== Rat skeletal muscle compared with rat liver, both fresh frozen (rows 1–464 of 929) ==

Rat skeletal muscle and liver were snap-frozen and processed with a rapid one-pot protocol. The protocol combines heat denaturation, bead beating and pressure-cycling trypsin digestion. Proteins were quantified by data-independent acquisition mass spectrometry. The comparison is between two organs, so differences reflect tissue identity.

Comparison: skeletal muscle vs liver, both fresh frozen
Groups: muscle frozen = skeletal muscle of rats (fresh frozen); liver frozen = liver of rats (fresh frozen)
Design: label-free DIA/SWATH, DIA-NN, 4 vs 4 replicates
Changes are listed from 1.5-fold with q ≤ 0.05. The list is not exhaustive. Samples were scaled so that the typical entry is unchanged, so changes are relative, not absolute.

Of 1370 proteins compared, 514 were higher and 415 lower in “muscle frozen” than in “liver frozen”.

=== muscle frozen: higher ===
Ckm: 5000-fold, 4/4 agree, q=2e-06; Tpm2: 4100-fold, 4/4 agree, q=3e-08; Mb: 2400-fold, 4/4 agree, q=7e-07; Myh3/Myh4: 1500-fold, 4/4 agree, q=1e-05; Myl1: 1100-fold, 4/4 agree, q=0.0004; Fabp3: 1100-fold, 4/4 agree, q=6e-08; Pgam2: 720-fold, 4/4 agree, q=3e-06; Des: 620-fold, 4/4 agree, q=5e-10; Myl2: 510-fold, 4/4 agree, q=0.0008; Myl3: 390-fold, 4/4 agree, q=1e-05; Aldoa: 360-fold, 4/4 agree, q=4e-08; Tpm1: 270-fold, 4/4 agree, q=2e-07; Abcb6: 260-fold, 4/4 agree, q=2e-07.
Myl11: 260-fold, 4/4 agree, q=2e-05; Myh6/Myh7: 180-fold, 4/4 agree, q=4e-05; Hspb1: 160-fold, 4/4 agree, q=3e-07; Pkm: 140-fold, 4/4 agree, q=3e-07; Ldhb: 140-fold, 4/4 agree, q=2e-07; Col1a2: 110-fold, 4/4 agree, q=1e-05; Col1a1: 110-fold, 4/4 agree, q=2e-05; Pdlim5: 97-fold, 4/4 agree, q=6e-09; Lgals1: 94-fold, 4/4 agree, q=3e-07; Actn1: 88-fold, 4/4 agree, q=6e-08; Acta1: 87-fold, 4/4 agree, q=4e-09; Myh7: 75-fold, 4/4 agree, q=0.03; Pygb: 73-fold, 4/4 agree, q=0.0002.
Bin1: 72-fold, 4/4 agree, q=2e-07; Dcn: 71-fold, 4/4 agree, q=1e-06; Cavin1: 64-fold, 4/4 agree, q=3e-08; Myh4: 55-fold, 4/4 agree, q=0.02; Actg2/Acta1: 53-fold, 4/4 agree, q=4e-09; Ca3: 48-fold, 4/4 agree, q=0.0003; Prelp: 45-fold, 4/4 agree, q=4e-06; Idh2: 41-fold, 4/4 agree, q=3e-08; Acsm3: 39-fold, 3/3 agree, q=1e-07; Acyp2: 35-fold, 4/4 agree, q=0.0004; Lum: 34-fold, 4/4 agree, q=5e-08; Flnc: 33-fold, 4/4 agree, q=1e-08; Adprh: 31-fold, 3/3 agree, q=0.0004.
Eno3: 31-fold, 4/4 agree, q=2e-05; Tsnax: 26-fold, 4/4 agree, q=6e-07; Gyg1: 26-fold, 4/4 agree, q=6e-08; Macf1: 24-fold, 4/4 agree, q=0.0003; Akr1b1: 22-fold, 4/4 agree, q=4e-09; Pfkm: 22-fold, 4/4 agree, q=0.0007; Ddx25: 21-fold, 4/4 agree, q=6e-09; Idh3a: 21-fold, 4/4 agree, q=2e-07; Mink1: 21-fold, 2/2 agree, q=0.0003; Idh3g: 21-fold, 4/4 agree, q=2e-06; Plec: 20-fold, 4/4 agree, q=4e-09; Synpo: 19-fold, 4/4 agree, q=2e-06; Aco2: 19-fold, 4/4 agree, q=1e-08.
Atp2a2: 18-fold, 4/4 agree, q=0.0003; Araf: 17-fold, 3/3 agree, q=6e-07; Pck1: 17-fold, 3/3 agree, q=5e-05; S100a6: 16-fold, 4/4 agree, q=3e-06; Stk24: 16-fold, 2/2 agree, q=1e-05; Map1a: 16-fold, 2/2 agree, q=0.03; Epdr1: 16-fold, 4/4 agree, q=5e-05; Idh3B: 15-fold, 4/4 agree, q=9e-07; Lamb2: 15-fold, 4/4 agree, q=3e-05; Ybx3: 15-fold, 4/4 agree, q=0.0006; Stxbp2: 14-fold, 4/4 agree, q=4e-07; Hspa1l: 14-fold, 4/4 agree, q=6e-06; Got1: 13-fold, 4/4 agree, q=7e-08.
Tpi1: 13-fold, 4/4 agree, q=1e-06; Hspa1a/Hspa1b: 13-fold, 4/4 agree, q=8e-07; Pbxip1: 13-fold, 4/4 agree, q=2e-05; Col11a1: 13-fold, 4/4 agree, q=0.0004; Gapdh: 12-fold, 4/4 agree, q=4e-06; Cs: 11-fold, 4/4 agree, q=1e-08; Anp32e: 11-fold, 4/4 agree, q=2e-06; Prp4k: 11-fold, 3/3 agree, q=1e-05; Macrod1: 11-fold, 4/4 agree, q=1e-08; Ndufs6: 11-fold, 4/4 agree, q=2e-07; Coq9: 10-fold, 4/4 agree, q=3e-07; Pcmt1: 10-fold, 4/4 agree, q=9e-08; Ndufb1: 9.8-fold, 4/4 agree, q=3e-06.
S100a8: 9.7-fold, 2/2 agree, q=0.0002; Dmd: 9.6-fold, 4/4 agree, q=2e-07; Ryr1: 9.6-fold, 4/4 agree, q=3e-05; Fbln5: 9.5-fold, 4/4 agree, q=0.0003; Ppp1r12a: 9.3-fold, 3/3 agree, q=0.0002; Anxa2: 9.3-fold, 4/4 agree, q=3e-07; Uqcrh: 8.6-fold, 4/4 agree, q=8e-07; Gpi: 8.6-fold, 4/4 agree, q=2e-05; Banf1: 8.3-fold, 4/4 agree, q=2e-07; Tmem109: 8-fold, 4/4 agree, q=2e-05; Uqcrc1: 7.9-fold, 4/4 agree, q=5e-08; Cycs: 7.8-fold, 4/4 agree, q=2e-06; Ndufv2: 7.7-fold, 4/4 agree, q=6e-08.
Pank4: 7.7-fold, 3/3 agree, q=0.004; Pdha1: 7.7-fold, 4/4 agree, q=3e-07; Ndufs4: 7.6-fold, 4/4 agree, q=1e-07; Ogdh: 7.5-fold, 4/4 agree, q=5e-08; Nenf: 7.3-fold, 3/3 agree, q=4e-05; Gpcpd1: 7.3-fold, 2/2 agree, q=0.003; Git1: 7.3-fold, 3/3 agree, q=0.0006; Coq8a: 7.3-fold, 4/4 agree, q=5e-08; Slc25a4/Slc25a5: 7.3-fold, 4/4 agree, q=5e-07; Dpysl3: 7-fold, 3/3 agree, q=0.04; Epm2a: 7-fold, 4/4 agree, q=0.0005; Dtnb: 6.9-fold, 4/4 agree, q=0.007; Pygl: 6.9-fold, 4/4 agree, q=0.006.
Cox5b: 6.8-fold, 4/4 agree, q=6e-06; Vdac1: 6.7-fold, 4/4 agree, q=3e-08; Pgp: 6.7-fold, 4/4 agree, q=3e-05; Pdhb: 6.7-fold, 4/4 agree, q=2e-07; Ndufs1: 6.6-fold, 4/4 agree, q=9e-08; Crip1: 6.6-fold, 4/4 agree, q=5e-07; Pdk2: 6.6-fold, 4/4 agree, q=9e-07; Vdac3: 6.5-fold, 4/4 agree, q=7e-07; Clip1: 6.5-fold, 4/4 agree, q=5e-05; Gsk3b: 6.4-fold, 4/4 agree, q=0.0005; Bgn: 6.4-fold, 4/4 agree, q=0.0001; Cox5a: 6.3-fold, 4/4 agree, q=8e-07; Crat: 6.3-fold, 4/4 agree, q=2e-07.
Immt: 6.2-fold, 4/4 agree, q=8e-08; Cavin2: 6.2-fold, 4/4 agree, q=2e-05; Dlat: 6.1-fold, 4/4 agree, q=2e-07; Capns1: 6.1-fold, 4/4 agree, q=3e-07; Ndufv3: 6.1-fold, 4/4 agree, q=2e-06; Pgk1: 6.1-fold, 4/4 agree, q=4e-05; Ddah2: 6-fold, 4/4 agree, q=0.009; Mt-nd5: 6-fold, 4/4 agree, q=5e-06; Rtn4: 6-fold, 4/4 agree, q=1e-05; Clpb: 5.9-fold, 3/3 agree, q=0.007; Capn2: 5.9-fold, 4/4 agree, q=6e-05; Cdc42bpb: 5.9-fold, 4/4 agree, q=3e-05; Uqcrq: 5.9-fold, 4/4 agree, q=2e-07.
Pgm1: 5.8-fold, 4/4 agree, q=3e-05; Map2k1: 5.8-fold, 4/4 agree, q=6e-05; Ndufa5: 5.8-fold, 4/4 agree, q=2e-07; Uqcrc2: 5.8-fold, 4/4 agree, q=7e-07; Gpat3: 5.7-fold, 4/4 agree, q=3e-05; Dkc1: 5.6-fold, 4/4 agree, q=0.0001; Itpr3: 5.6-fold, 3/3 agree, q=0.0007; Ndufa10: 5.6-fold, 4/4 agree, q=2e-07; Mff: 5.6-fold, 2/2 agree, q=0.03; Hspb8: 5.5-fold, 4/4 agree, q=5e-06; Nutf2: 5.5-fold, 4/4 agree, q=4e-08; Tagln: 5.5-fold, 4/4 agree, q=7e-05; Uqcrfs1: 5.5-fold, 4/4 agree, q=9e-08.
Park7: 5.4-fold, 4/4 agree, q=9e-08; Vamp5: 5.4-fold, 3/3 agree, q=0.003; Uba3: 5.3-fold, 2/2 agree, q=0.005; Tpm3: 5.3-fold, 4/4 agree, q=0.007; Reep5: 5.3-fold, 4/4 agree, q=1e-05; Cul5: 5.2-fold, 4/4 agree, q=1e-05; Septin8: 5.2-fold, 2/2 agree, q=0.02; P56571 (ES1 protein homolog, mitochondrial): 5.2-fold, 4/4 agree, q=3e-07; Ndufs2: 5.1-fold, 4/4 agree, q=3e-07; Vamp3/Vamp2: 5.1-fold, 2/2 agree, q=0.03; Ppp3ca: 5-fold, 4/4 agree, q=4e-05; Cox6c2: 5-fold, 4/4 agree, q=2e-07; Timm21: 5-fold, 4/4 agree, q=0.0005.
Mdh2: 4.9-fold, 4/4 agree, q=3e-07; Csrp3: 4.9-fold, 4/4 agree, q=0.007; Ppp2r2a/Ppp2r2d: 4.9-fold, 4/4 agree, q=0.0004; Palld: 4.9-fold, 4/4 agree, q=0.004; Flot2: 4.9-fold, 4/4 agree, q=0.0003; Samm50: 4.8-fold, 4/4 agree, q=2e-06; Capn1: 4.8-fold, 4/4 agree, q=0.0002; Nid2: 4.8-fold, 4/4 agree, q=0.01; Atp1b1: 4.8-fold, 4/4 agree, q=2e-07; Nap1l4: 4.8-fold, 4/4 agree, q=2e-06; Vdac2: 4.7-fold, 4/4 agree, q=3e-07; Gpd2: 4.7-fold, 4/4 agree, q=0.0001; Mrpl37: 4.6-fold, 2/2 agree, q=0.002.
Myh11: 4.6-fold, 4/4 agree, q=0.0004; Coq3: 4.6-fold, 4/4 agree, q=7e-06; Map1lc3b/Map1lc3a: 4.5-fold, 4/4 agree, q=3e-05; Ywhag: 4.5-fold, 4/4 agree, q=6e-08; Klhl10: 4.5-fold, 3/3 agree, q=0.0003; Slc25a3: 4.5-fold, 4/4 agree, q=2e-06; Ppp1cb: 4.5-fold, 4/4 agree, q=2e-06; Ppp5c: 4.5-fold, 4/4 agree, q=0.001; Mt-co2: 4.4-fold, 4/4 agree, q=1e-06; Ndufaf3: 4.4-fold, 2/2 agree, q=0.03; Gsn: 4.4-fold, 4/4 agree, q=2e-06; Ndufa11: 4.4-fold, 4/4 agree, q=8e-05; Pdlim1: 4.3-fold, 4/4 agree, q=0.0006.
S100a4: 4.3-fold, 4/4 agree, q=1e-05; Arl6ip5: 4.2-fold, 4/4 agree, q=2e-06; Cox4i1: 4.2-fold, 4/4 agree, q=2e-07; Mdh1: 4.2-fold, 4/4 agree, q=1e-07; Hsd11b2: 4.2-fold, 3/3 agree, q=0.0006; Parp1: 4.2-fold, 3/3 agree, q=0.008; Coq7: 4.1-fold, 4/4 agree, q=1e-05; Mylk2: 4.1-fold, 4/4 agree, q=6e-06; Capza2: 4.1-fold, 4/4 agree, q=6e-07; Ndufa9: 4-fold, 4/4 agree, q=2e-06; Sh3glb1: 4-fold, 4/4 agree, q=5e-05; Capzb: 4-fold, 4/4 agree, q=5e-07; Tomm22: 4-fold, 4/4 agree, q=5e-05.
Psmb5: 4-fold, 4/4 agree, q=0.002.

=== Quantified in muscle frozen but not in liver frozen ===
Myh8: 4/4 replicates; Atp2a1: 4/4 replicates; Tnnt3: 4/4 replicates; Casq1: 4/4 replicates; Fhl1: 4/4 replicates; Tnni1: 4/4 replicates; Tnnt1: 4/4 replicates; Cryab: 4/4 replicates; Hspb6: 4/4 replicates; Fabp4: 4/4 replicates; Eef1a2: 4/4 replicates; Mpz: 4/4 replicates; Pdlim3: 4/4 replicates; Itpkc: 4/4 replicates; Atp2a3: 4/4 replicates.
Fmod: 4/4 replicates; Adgrl3: 4/4 replicates; Synpo2: 4/4 replicates; Hspb7: 4/4 replicates; Trim72: 4/4 replicates; Casq2: 4/4 replicates; Smpx: 4/4 replicates; Cacna2d1: 4/4 replicates; Cdk5rap2: 4/4 replicates; Ampd1: 4/4 replicates; Tmem38a: 4/4 replicates; Mustn1: 4/4 replicates; Cpt1b: 4/4 replicates; Hspb2: 4/4 replicates; Gys1: 4/4 replicates.
Jph2: 4/4 replicates; Cav1: 4/4 replicates; Agrn: 4/4 replicates; Nid1: 4/4 replicates; Cap2: 4/4 replicates; Sbk2: 4/4 replicates; Camk2b: 4/4 replicates; Cacnb1: 4/4 replicates; Cyb5r1: 4/4 replicates; Tppp3: 4/4 replicates; Mcpt1: 4/4 replicates; Cavin4: 4/4 replicates; Mapk12: 4/4 replicates; Cox6a2: 4/4 replicates; Cand2: 4/4 replicates.
Fbp2: 4/4 replicates; Men1: 4/4 replicates; Phka1: 4/4 replicates; Ppp1r1a: 4/4 replicates; Camk2a: 4/4 replicates; Hk2: 4/4 replicates; Cpa3: 4/4 replicates; Thbs4: 4/4 replicates; Gmpr: 4/4 replicates; Cavin3: 4/4 replicates; Pdp1: 4/4 replicates; Pkia: 4/4 replicates; Bhlhe40: 4/4 replicates; Nol3: 4/4 replicates; Tmod1: 4/4 replicates.
Mlip: 4/4 replicates; Cdnf: 4/4 replicates; Col2a1: 4/4 replicates; Clic5: 4/4 replicates; Bcam: 4/4 replicates; Coro6: 4/4 replicates; Ablim2: 4/4 replicates; Adprhl1: 4/4 replicates; Lrrc39: 4/4 replicates; Selenow: 4/4 replicates; Lnpep: 4/4 replicates; Entpd2: 4/4 replicates; S100b: 4/4 replicates.

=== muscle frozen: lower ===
Rida: 520-fold, 2/2 agree, q=0.0007; Akr1b7: 170-fold, 2/2 agree, q=4e-06; Akr1c9: 85-fold, 3/3 agree, q=6e-09; Cat: 57-fold, 4/4 agree, q=1e-08; Comt: 43-fold, 4/4 agree, q=2e-08; Acaa1b/Acaa1a: 40-fold, 4/4 agree, q=1e-08; Aldh7a1: 39-fold, 4/4 agree, q=2e-07; Gstm1: 38-fold, 4/4 agree, q=9e-08; Scp2: 35-fold, 4/4 agree, q=3e-09; Amacr: 35-fold, 2/2 agree, q=1e-05; Cyb5a: 32-fold, 4/4 agree, q=5e-09; Pecr: 32-fold, 4/4 agree, q=2e-07; Fasn: 31-fold, 2/2 agree, q=3e-06; Aldh3a2: 28-fold, 4/4 agree, q=1e-05; Bdh1: 27-fold, 3/3 agree, q=3e-06; Fdps: 27-fold, 4/4 agree, q=2e-07; Acaa1a: 27-fold, 2/2 agree, q=4e-07; Hsd17b4: 25-fold, 3/3 agree, q=1e-05; Pc: 23-fold, 4/4 agree, q=1e-07; Akr1e2: 23-fold, 2/2 agree, q=0.0005; Tkt: 22-fold, 4/4 agree, q=6e-07; Pdia4: 20-fold, 4/4 agree, q=3e-07; Ephx1: 19-fold, 4/4 agree, q=6e-05.
Ftl1/Ripor2: 19-fold, 3/3 agree, q=4e-06; Dnajc3: 19-fold, 2/2 agree, q=7e-05; Gsta4: 18-fold, 3/3 agree, q=6e-06; Gstt2: 18-fold, 3/3 agree, q=6e-05; Idh1: 17-fold, 4/4 agree, q=4e-08; Gsta3: 17-fold, 4/4 agree, q=2e-07; Abhd14b: 16-fold, 4/4 agree, q=4e-08; P4hb: 16-fold, 4/4 agree, q=1e-08; Hsp90b1: 14-fold, 4/4 agree, q=1e-08; Tst: 13-fold, 4/4 agree, q=3e-08; Slc25a5: 13-fold, 4/4 agree, q=6e-08; Pdia3: 12-fold, 4/4 agree, q=4e-08; Mtarc2: 12-fold, 4/4 agree, q=3e-07; Eef1a1: 12-fold, 4/4 agree, q=2e-06; Kyat3: 11-fold, 4/4 agree, q=2e-07; Apoc1: 11-fold, 3/3 agree, q=3e-05; Calr: 10-fold, 4/4 agree, q=3e-08; Ahcy: 10-fold, 4/4 agree, q=2e-08; Hdlbp: 10-fold, 4/4 agree, q=4e-07; Lap3: 10-fold, 4/4 agree, q=3e-08; Haao: 10-fold, 2/2 agree, q=0.001; Pgd: 10-fold, 4/4 agree, q=3e-07; Glud1: 9.9-fold, 4/4 agree, q=4e-08.
Suox: 9.6-fold, 4/4 agree, q=0.0004; Aldh4a1: 9.3-fold, 4/4 agree, q=2e-07; Pklr: 9.2-fold, 2/2 agree, q=6e-05; Nucb2: 9.1-fold, 2/2 agree, q=2e-06; Oat: 8.6-fold, 3/3 agree, q=3e-06; Hmgcs1: 8.5-fold, 2/2 agree, q=0.03; Alad: 8.4-fold, 4/4 agree, q=8e-07; Pnp: 8.3-fold, 4/4 agree, q=3e-07; Ddost: 8.3-fold, 4/4 agree, q=7e-07; Erp29: 8.2-fold, 4/4 agree, q=2e-07; Cpq: 8.2-fold, 3/3 agree, q=0.001; Gstk1: 8.1-fold, 3/3 agree, q=3e-07; Snd1: 8-fold, 4/4 agree, q=6e-06; Pdia6: 7.7-fold, 4/4 agree, q=5e-08; Rpn1: 7.7-fold, 4/4 agree, q=9e-08; Hspa5: 7.5-fold, 4/4 agree, q=5e-08; Cps1: 7.3-fold, 2/2 agree, q=0.0001; Ppib: 7.3-fold, 4/4 agree, q=3e-07; Prdx4: 7.1-fold, 4/4 agree, q=4e-07; Sec61a1: 6.9-fold, 2/2 agree, q=1e-05; Gpx1: 6.9-fold, 4/4 agree, q=1e-05; Iah1: 6.8-fold, 4/4 agree, q=6e-05; Apoe: 6.8-fold, 4/4 agree, q=3e-07.
Galm: 6.7-fold, 2/2 agree, q=2e-06; Tars1: 6.7-fold, 3/3 agree, q=0.0001; Lman1: 6.6-fold, 4/4 agree, q=9e-07; Apoa2: 6.6-fold, 4/4 agree, q=2e-06; Ssr4: 6.5-fold, 2/2 agree, q=0.0008; Picalm: 6.5-fold, 3/3 agree, q=8e-05; Cryz: 6.4-fold, 4/4 agree, q=7e-05; Mcfd2: 6.3-fold, 2/2 agree, q=0.001; Aldh2: 6.2-fold, 4/4 agree, q=3e-08; Adk: 6.1-fold, 4/4 agree, q=2e-06; Ak2: 6.1-fold, 4/4 agree, q=1e-08; Ssr1: 6.1-fold, 3/3 agree, q=1e-05; Por: 6.1-fold, 4/4 agree, q=0.004; Fabp5: 5.9-fold, 4/4 agree, q=7e-07; Rpn2: 5.8-fold, 4/4 agree, q=2e-05; A1m: 5.8-fold, 4/4 agree, q=2e-07; Plbd1: 5.8-fold, 2/2 agree, q=0.0001; Lgals5: 5.7-fold, 3/3 agree, q=0.0003; Pcyt2: 5.7-fold, 4/4 agree, q=3e-07; Cyb5r3: 5.7-fold, 4/4 agree, q=2e-05; Hyou1: 5.7-fold, 3/3 agree, q=2e-05; Gstm2: 5.6-fold, 4/4 agree, q=1e-05; Aldh9a1: 5.6-fold, 4/4 agree, q=3e-08.
Fth1: 5.3-fold, 4/4 agree, q=2e-07; Rpl39: 5.2-fold, 4/4 agree, q=1e-05; Ppia: 5.2-fold, 4/4 agree, q=3e-07; RT1-Aw2: 5-fold, 3/3 agree, q=5e-05; Aldh1l1: 4.8-fold, 4/4 agree, q=1e-06; Nudt5: 4.8-fold, 2/2 agree, q=0.0002; Uggt1: 4.8-fold, 4/4 agree, q=0.0005; Tmed9: 4.8-fold, 4/4 agree, q=1e-05; Ddt: 4.8-fold, 4/4 agree, q=4e-07; Psme2: 4.8-fold, 3/3 agree, q=1e-05; Ass1: 4.8-fold, 2/2 agree, q=0.0001; Canx: 4.7-fold, 4/4 agree, q=5e-07; Hsp90aa1: 4.6-fold, 4/4 agree, q=3e-06; Echdc3: 4.6-fold, 2/2 agree, q=0.05; Psmb9: 4.6-fold, 2/2 agree, q=0.0003; Aldh6a1: 4.6-fold, 4/4 agree, q=6e-08; Akr1a1: 4.5-fold, 4/4 agree, q=2e-07; Rps24: 4.5-fold, 4/4 agree, q=2e-05; Dbi: 4.4-fold, 4/4 agree, q=2e-06; Tubb2a/Tubb2b: 4.4-fold, 4/4 agree, q=4e-05; Ptms: 4.3-fold, 3/3 agree, q=1e-05; Psme1: 4.3-fold, 4/4 agree, q=2e-06; Decr1: 4.3-fold, 4/4 agree, q=0.0007.
Acsf2: 4.3-fold, 4/4 agree, q=0.0004; Fga: 4.2-fold, 4/4 agree, q=6e-06; Slc4a1: 4.2-fold, 2/2 agree, q=0.001; Sod1: 4.1-fold, 4/4 agree, q=3e-07; Tmed5: 4.1-fold, 2/2 agree, q=9e-05; Rpl8: 4.1-fold, 4/4 agree, q=3e-07; Nit2: 4.1-fold, 4/4 agree, q=2e-07; Lifr: 4-fold, 4/4 agree, q=6e-06; Gcsh: 4-fold, 4/4 agree, q=9e-07; Adhfe1: 4-fold, 3/3 agree, q=7e-05; Fgb: 4-fold, 4/4 agree, q=4e-07; Ca1: 4-fold, 4/4 agree, q=0.0001; Maoa: 4-fold, 4/4 agree, q=6e-07; Sec22b: 3.9-fold, 4/4 agree, q=2e-05; Sec31a: 3.9-fold, 2/2 agree, q=0.03; Actb/Actg1: 3.9-fold, 4/4 agree, q=2e-06; A1i3/Mug1/Mug2: 3.9-fold, 4/4 agree, q=2e-06; Rpl38: 3.9-fold, 4/4 agree, q=3e-06; Qdpr: 3.8-fold, 4/4 agree, q=3e-07; Aldh1a7/Aldh1a1: 3.8-fold, 4/4 agree, q=0.0003; Myh9: 3.8-fold, 4/4 agree, q=7e-07; Rps9: 3.7-fold, 4/4 agree, q=8e-06; Hsd17b11: 3.7-fold, 2/2 agree, q=0.0008.
Hmgcl: 3.7-fold, 4/4 agree, q=0.0002; Rpl35a: 3.7-fold, 4/4 agree, q=2e-07; Rpl35: 3.6-fold, 4/4 agree, q=3e-06; Actn4: 3.6-fold, 4/4 agree, q=7e-05; Rpl9: 3.6-fold, 4/4 agree, q=4e-07; Rpl6: 3.6-fold, 4/4 agree, q=3e-07; Rps13: 3.6-fold, 4/4 agree, q=1e-06; Ufl1: 3.5-fold, 2/2 agree, q=6e-05; Phyh: 3.5-fold, 2/2 agree, q=2e-05; Rps15a: 3.5-fold, 4/4 agree, q=2e-06; Hsd17b6: 3.4-fold, 3/3 agree, q=0.005; Cand1: 3.4-fold, 4/4 agree, q=0.01; Fgg: 3.4-fold, 4/4 agree, q=2e-05; Pycr3: 3.4-fold, 2/2 agree, q=0.004; Clta: 3.3-fold, 2/2 agree, q=7e-05; Rps19: 3.3-fold, 4/4 agree, q=2e-07; Rps25: 3.3-fold, 4/4 agree, q=4e-07; Xdh: 3.3-fold, 4/4 agree, q=1e-05; Acy1a: 3.3-fold, 4/4 agree, q=9e-05; Rpl7a: 3.3-fold, 4/4 agree, q=2e-06; Rpl13: 3.3-fold, 4/4 agree, q=3e-07; Rpl23: 3.3-fold, 4/4 agree, q=4e-07; Rpl7: 3.3-fold, 4/4 agree, q=2e-06.
Arpc5: 3.2-fold, 3/3 agree, q=6e-05; Vat1: 3.2-fold, 4/4 agree, q=3e-06; Prdx1: 3.2-fold, 4/4 agree, q=3e-06; Rps3: 3.2-fold, 4/4 agree, q=1e-06; Nit1: 3.2-fold, 4/4 agree, q=0.001; Rps16: 3.2-fold, 4/4 agree, q=9e-07; Mug1: 3.2-fold, 4/4 agree, q=7e-06; Rps18: 3.2-fold, 4/4 agree, q=2e-07; Rpl31: 3.2-fold, 4/4 agree, q=7e-06; Apoa1: 3.1-fold, 4/4 agree, q=2e-05; Khsrp: 3.1-fold, 3/3 agree, q=0.008; Sacm1l: 3.1-fold, 2/2 agree, q=0.0003; Rpl27: 3.1-fold, 4/4 agree, q=1e-06; Cmpk1: 3.1-fold, 4/4 agree, q=9e-06; Lactb2: 3.1-fold, 2/2 agree, q=0.04; Rps17: 3.1-fold, 4/4 agree, q=2e-06; Crym: 3.1-fold, 3/3 agree, q=0.03; Ptges3: 3.1-fold, 4/4 agree, q=1e-05; C4: 3-fold, 4/4 agree, q=0.0001; Mlec: 3-fold, 2/2 agree, q=0.0005; Fkbp4: 3-fold, 3/3 agree, q=6e-05; Rpl21: 3-fold, 4/4 agree, q=1e-05; C3: 3-fold, 4/4 agree, q=4e-06.
Gclm: 3-fold, 3/3 agree, q=0.0002; Tmed10: 3-fold, 4/4 agree, q=0.0001; Atox1: 3-fold, 4/4 agree, q=0.0004; Rps7: 3-fold, 4/4 agree, q=2e-07; Rps26: 3-fold, 4/4 agree, q=8e-05; Rpl18a: 3-fold, 4/4 agree, q=0.0007; Rps20: 3-fold, 4/4 agree, q=1e-05; Rps29: 3-fold, 4/4 agree, q=2e-06; Cltc: 3-fold, 4/4 agree, q=8e-06; Ca2: 3-fold, 4/4 agree, q=0.0001; Rpl26: 3-fold, 4/4 agree, q=4e-06.

Muscle is marked by much higher creatine kinase M, myoglobin, myosins, tropomyosins, desmin and troponins. Slow and fast troponin isoforms were detected only in muscle, indicating mixed fibre types. Myelin protein P0 and adipocyte fatty acid-binding protein, also detected only in muscle, point to peripheral nerve and fat within the sample. Liver is marked by peroxisomal beta-oxidation enzymes, fatty acid synthase and detoxifying enzymes such as catalase and glutathione S-transferases.